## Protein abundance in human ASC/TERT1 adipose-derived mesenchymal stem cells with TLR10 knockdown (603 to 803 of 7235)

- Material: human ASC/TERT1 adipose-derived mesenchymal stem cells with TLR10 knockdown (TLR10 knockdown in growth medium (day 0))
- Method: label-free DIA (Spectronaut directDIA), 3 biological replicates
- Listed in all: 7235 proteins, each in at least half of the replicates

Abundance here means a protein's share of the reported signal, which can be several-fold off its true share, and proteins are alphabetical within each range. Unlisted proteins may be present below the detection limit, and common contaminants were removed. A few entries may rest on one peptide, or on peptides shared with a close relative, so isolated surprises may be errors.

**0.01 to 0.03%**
- ACAA2 – 3-ketoacyl-CoA thiolase, mitochondrial [P42765]
- ACTA2 – Actin, aortic smooth muscle [P62736]
- ADAM9 – Disintegrin and metalloproteinase domain-containing protein 9 [Q13443]
- AHSA1 – Activator of 90 kDa heat shock protein ATPase homolog 1 [O95433]
- AK1 – Adenylate kinase isoenzyme 1 [P00568]
- ALDH1A1 – Aldehyde dehydrogenase 1A1 [P00352]
- ALDH1B1 – Aldehyde dehydrogenase X, mitochondrial [P30837]
- ALDH1L2 – Mitochondrial 10-formyltetrahydrofolate dehydrogenase [Q3SY69]
- ALDH2 – Aldehyde dehydrogenase, mitochondrial [P05091]
- AMPD2 – AMP deaminase 2 [Q01433]
- APEH – Acylamino-acid-releasing enzyme [P13798]
- ARF4 – ADP-ribosylation factor 4 [P18085]
- ARL3 – ADP-ribosylation factor-like protein 3 [P36405]
- ARPC5L – Actin-related protein 2/3 complex subunit 5-like protein [Q9BPX5]
- ATP5ME – ATP synthase F(0) complex subunit e, mitochondrial [P56385]
- ATP5MF – ATP synthase F(0) complex subunit f, mitochondrial [P56134]
- ATP5PB – ATP synthase peripheral stalk subunit b, mitochondrial [P24539]
- ATP6V0D1 – V-type proton ATPase subunit d 1 [P61421]
- BASP1 – Brain acid soluble protein 1 [P80723]
- BLVRB – Flavin reductase (NADPH) [P30043]
- C1QBP – Complement component 1 Q subcomponent-binding protein, mitochondrial [Q07021]
- CACNG6 – Voltage-dependent calcium channel gamma-6 subunit [Q9BXT2]
- CANX – Calnexin [P27824]
- CAPG – Macrophage-capping protein [P40121]
- CAVIN3 – Caveolae-associated protein 3 [Q969G5]
- CDC27 – Cell division cycle protein 27 homolog [P30260]
- CDV3 – Protein CDV3 homolog [Q9UKY7]
- CLTA – Clathrin light chain A [P09496]
- CLTB – Clathrin light chain B [P09497]
- CNDP2 – Cytosolic non-specific dipeptidase [Q96KP4]
- COL14A1 – Collagen alpha-1(XIV) chain [Q05707]
- COPB1 – Coatomer subunit beta [P53618]
- COPS4 – COP9 signalosome complex subunit 4 [Q9BT78]
- COPZ1 – Coatomer subunit zeta-1 [P61923]
- COX4I1 – Cytochrome c oxidase subunit 4 isoform 1, mitochondrial [P13073]
- COX6C – Cytochrome c oxidase subunit 6C [P09669]
- CSE1L – Exportin-2 [P55060]
- CTHRC1 – Collagen triple helix repeat-containing protein 1 [Q96CG8]
- CTSZ – Cathepsin Z [Q9UBR2]
- CWF19L1 – CWF19-like protein 1 [Q69YN2]
- DARS1 – Aspartate--tRNA ligase, cytoplasmic [P14868]
- DAZAP1 – DAZ-associated protein 1 [Q96EP5]
- DDT – D-dopachrome decarboxylase [P30046]
- DDX17 – Probable ATP-dependent RNA helicase DDX17 [Q92841]
- DDX6 – Probable ATP-dependent RNA helicase DDX6 [P26196]
- DEK – Protein DEK [P35659]
- DNM1L – Dynamin-1-like protein [O00429]
- DNM2 – Dynamin-2 [P50570]
- DYNC1LI2 – Cytoplasmic dynein 1 light intermediate chain 2 [O43237]
- DYNLRB1 – Dynein light chain roadblock-type 1 [Q9NP97]
- EEF1E1 – Eukaryotic translation elongation factor 1 epsilon-1 [O43324]
- EFHD2 – EF-hand domain-containing protein D2 [Q96C19]
- EIF2S3 – Eukaryotic translation initiation factor 2 subunit 3 [P41091]
- EIF3E – Eukaryotic translation initiation factor 3 subunit E [P60228]
- EIF3G – Eukaryotic translation initiation factor 3 subunit G [O75821]
- EIF3I – Eukaryotic translation initiation factor 3 subunit I [Q13347]
- EIF4A3 – Eukaryotic initiation factor 4A-III [P38919]
- EIF4EBP1 – Eukaryotic translation initiation factor 4E-binding protein 1 [Q13541]
- EIF6 – Eukaryotic translation initiation factor 6 [P56537]
- ELAVL1 – ELAV-like protein 1 [Q15717]
- EPRS1 – Bifunctional glutamate/proline--tRNA ligase [P07814]
- ERAP1 – Endoplasmic reticulum aminopeptidase 1 [Q9NZ08]
- EZR – Ezrin [P15311]
- FAU – Ubiquitin-like FUBI-ribosomal protein eS30 fusion protein [P62861]
- FKBP7 – Peptidyl-prolyl cis-trans isomerase FKBP7 [Q9Y680]
- GART – Trifunctional purine biosynthetic protein adenosine-3 [P22102]
- GCAT – 2-amino-3-ketobutyrate coenzyme A ligase, mitochondrial [O75600]
- GCN1 – Stalled ribosome sensor GCN1 [Q92616]
- GLB1 – Beta-galactosidase [P16278]
- GLG1 – Golgi apparatus protein 1 [Q92896]
- GLRX3 – Glutaredoxin-3 [O76003]
- GNB1 – Guanine nucleotide-binding protein G(I)/G(S)/G(T) subunit beta-1 [P62873]
- GPX4 – Phospholipid hydroperoxide glutathione peroxidase GPX4 [P36969]
- GSTM3 – Glutathione S-transferase Mu 3 [P21266]
- H2AC4/H2AC25 – Histone H2A type 1-B/E [P04908]
- H2AX – Histone H2AX [P16104]
- HARS1 – Histidine--tRNA ligase, cytoplasmic [P12081]
- HMGN2 – Non-histone chromosomal protein HMG-17 [P05204]
- HNRNPDL – Heterogeneous nuclear ribonucleoprotein D-like [O14979]
- HNRNPF – Heterogeneous nuclear ribonucleoprotein F [P52597]
- HP1BP3 – Heterochromatin protein 1-binding protein 3 [Q5SSJ5]
- HPRT1 – Hypoxanthine-guanine phosphoribosyltransferase [P00492]
- HSPA2 – Heat shock-related 70 kDa protein 2 [P54652]
- IARS2 – Isoleucine--tRNA ligase, mitochondrial [Q9NSE4]
- IFIT2 – Interferon-induced protein with tetratricopeptide repeats 2 [P09913]
- IKBIP – Inhibitor of nuclear factor kappa-B kinase-interacting protein [Q70UQ0]
- ILK – Scaffold protein ILK [Q13418]
- IMMT – MICOS complex subunit MIC60 [Q16891]
- IMPA1 – Inositol monophosphatase 1 [P29218]
- LARS1 – Leucine--tRNA ligase, cytoplasmic [Q9P2J5]
- LIMS1 – LIM and senescent cell antigen-like-containing domain protein 1 [P48059]
- LONP1 – Lon protease homolog, mitochondrial [P36776]
- LRPPRC – Leucine-rich PPR motif-containing protein, mitochondrial [P42704]
- LSM3 – U6 snRNA-associated Sm-like protein LSm3 [P62310]
- MAPRE1 – Microtubule-associated protein RP/EB family member 1 [Q15691]
- MATR3 – Matrin-3 [P43243]
- MOGS – Mannosyl-oligosaccharide glucosidase [Q13724]
- MT-CO2 – Cytochrome c oxidase subunit 2 [P00403]
- NAGK – N-acetyl-D-glucosamine kinase [Q9UJ70]
- NAMPT – Nicotinamide phosphoribosyltransferase [P43490]
- NANS – N-acetylneuraminate-9-phosphate synthase [Q9NR45]
- NARS1 – Asparagine--tRNA ligase, cytoplasmic [O43776]
- NDRG1 – Protein NDRG1 [Q92597]
- NDUFA13 – NADH dehydrogenase [ubiquinone] 1 alpha subcomplex subunit 13 [Q9P0J0]
- NDUFA4 – Cytochrome c oxidase subunit NDUFA4 [O00483]
- NEDD8 – Ubiquitin-like protein NEDD8 [Q15843]
- NOP56 – Nucleolar protein 56 [O00567]
- NPEPPS – Puromycin-sensitive aminopeptidase [P55786]
- NSF – Vesicle-fusing ATPase [P46459]
- NSFL1C – NSFL1 cofactor p47 [Q9UNZ2]
- NUCB1 – Nucleobindin-1 [Q02818]
- NUP93 – Nuclear pore complex protein Nup93 [Q8N1F7]
- OLA1 – Obg-like ATPase 1 [Q9NTK5]
- OSTC – Oligosaccharyltransferase complex subunit OSTC [Q9NRP0]
- PABPN1 – Polyadenylate-binding protein 2 [Q86U42]
- PAFAH1B2 – Platelet-activating factor acetylhydrolase IB subunit alpha2 [P68402]
- PAK2 – Serine/threonine-protein kinase PAK 2 [Q13177]
- PCNA – Proliferating cell nuclear antigen [P12004]
- PDHA1 – Pyruvate dehydrogenase E1 component subunit alpha, somatic form, mitochondrial [P08559]
- PEA15 – Astrocytic phosphoprotein PEA-15 [Q15121]
- PEPD – Xaa-Pro dipeptidase [P12955]
- PGM1 – Phosphoglucomutase-1 [P36871]
- PGM3 – Phosphoacetylglucosamine mutase [O95394]
- PHPT1 – 14 kDa phosphohistidine phosphatase [Q9NRX4]
- PITPNB – Phosphatidylinositol transfer protein beta isoform [P48739]
- PPA1 – Inorganic pyrophosphatase [Q15181]
- PPP2CB – Serine/threonine-protein phosphatase 2A catalytic subunit beta isoform [P62714]
- PPP2R2A – Serine/threonine-protein phosphatase 2A 55 kDa regulatory subunit B alpha isoform [P63151]
- PRKAR1A – cAMP-dependent protein kinase type I-alpha regulatory subunit [P10644]
- PRMT1 – Protein arginine N-methyltransferase 1 [Q99873]
- PRPF8 – Pre-mRNA-processing-splicing factor 8 [Q6P2Q9]
- PSMA3 – Proteasome subunit alpha type-3 [P25788]
- PSMC5 – 26S proteasome regulatory subunit 8 [P62195]
- PSMC6 – 26S proteasome regulatory subunit 10B [P62333]
- PSMD14 – 26S proteasome non-ATPase regulatory subunit 14 [O00487]
- PSMD3 – 26S proteasome non-ATPase regulatory subunit 3 [O43242]
- PSMD8 – 26S proteasome non-ATPase regulatory subunit 8 [P48556]
- PSME2 – Proteasome activator complex subunit 2 [Q9UL46]
- PTK7 – Inactive tyrosine-protein kinase 7 [Q13308]
- PUF60 – Poly(U)-binding-splicing factor PUF60 [Q9UHX1]
- PYCR1 – Pyrroline-5-carboxylate reductase 1, mitochondrial [P32322]
- PYGL – Glycogen phosphorylase, liver form [P06737]
- RAB6A – Ras-related protein Rab-6A [P20340]
- RAB9A – Ras-related protein Rab-9A [P51151]
- RAD23A – UV excision repair protein RAD23 homolog A [P54725]
- RCC2 – Protein RCC2 [Q9P258]
- RIDA – 2-iminobutanoate/2-iminopropanoate deaminase [P52758]
- RPL13A – Large ribosomal subunit protein uL13 [P40429]
- RPL19 – Large ribosomal subunit protein eL19 [P84098]
- RPL24 – Large ribosomal subunit protein eL24 [P83731]
- RPL27 – Large ribosomal subunit protein eL27 [P61353]
- RPL29 – Large ribosomal subunit protein eL29 [P47914]
- RPL37 – Large ribosomal subunit protein eL37 [P61927]
- RPL38 – Large ribosomal subunit protein eL38 [P63173]
- RRAS2 – Ras-related protein R-Ras2 [P62070]
- RSL1D1 – Ribosomal L1 domain-containing protein 1 [O76021]
- S100A16 – Protein S100-A16 [Q96FQ6]
- SAR1A – Small COPII coat GTPase SAR1A [Q9NR31]
- SCP2 – Sterol carrier protein 2 [P22307]
- SEC61B – Protein transport protein Sec61 subunit beta [P60468]
- SEPTIN7 – Septin-7 [Q16181]
- SF3B1 – Splicing factor 3B subunit 1 [O75533]
- SF3B3 – Splicing factor 3B subunit 3 [Q15393]
- SFXN3 – Sideroflexin-3 [Q9BWM7]
- SLC25A4 – ADP/ATP translocase 1 [P12235]
- SLC25A5 – ADP/ATP translocase 2 [P05141]
- SLC25A6 – ADP/ATP translocase 3 [P12236]
- SNRPA1 – U2 small nuclear ribonucleoprotein A' [P09661]
- SNX1 – Sorting nexin-1 [Q13596]
- SNX3 – Sorting nexin-3 [O60493]
- SNX6 – Sorting nexin-6 [Q9UNH7]
- SP100 – Nuclear autoantigen Sp-100 [P23497]
- SPTAN1 – Spectrin alpha chain, non-erythrocytic 1 [Q13813]
- SQSTM1 – Sequestosome-1 [Q13501]
- SRI – Sorcin [P30626]
- SRP14 – Signal recognition particle 14 kDa protein [P37108]
- SRRM2 – Serine/arginine repetitive matrix protein 2 [Q9UQ35]
- SRSF2 – Serine/arginine-rich splicing factor 2 [Q01130]
- SRSF7 – Serine/arginine-rich splicing factor 7 [Q16629]
- STOML2 – Stomatin-like protein 2, mitochondrial [Q9UJZ1]
- STT3A – Dolichyl-diphosphooligosaccharide--protein glycosyltransferase subunit STT3A [P46977]
- TEF – Thyrotroph embryonic factor [Q10587]
- TMED5 – Transmembrane emp24 domain-containing protein 5 [Q9Y3A6]
- TMEM258 – Dolichyl-diphosphooligosaccharide--protein glycosyltransferase subunit TMEM258 [P61165]
- TMX1 – Thioredoxin-related transmembrane protein 1 [Q9H3N1]
- TNKS1BP1 – 182 kDa tankyrase-1-binding protein [Q9C0C2]
- TPM3 – Tropomyosin alpha-3 chain [P06753]
- TPR – Nucleoprotein TPR [P12270]
- TUBA1C – Tubulin alpha-1C chain [Q9BQE3]
- TXNRD1 – Thioredoxin reductase 1, cytoplasmic [Q16881]
- U2AF1 – Splicing factor U2AF 35 kDa subunit [Q01081]
- UBE2D3 – Ubiquitin-conjugating enzyme E2 D3 [P61077]
- UFM1 – Ubiquitin-fold modifier 1 [P61960]
- UGGT1 – UDP-glucose:glycoprotein glucosyltransferase 1 [Q9NYU2]
- UQCRH – Cytochrome b-c1 complex subunit 6, mitochondrial [P07919]
- UTRN – Utrophin [P46939]
- VDAC3 – Non-selective voltage-gated ion channel VDAC3 [Q9Y277]
- VPS35 – Vacuolar protein sorting-associated protein 35 [Q96QK1]
- XPO1 – Exportin-1 [O14980]
- YBX1 – Y-box-binding protein 1 [P67809]
- YES1 – Tyrosine-protein kinase Yes [P07947]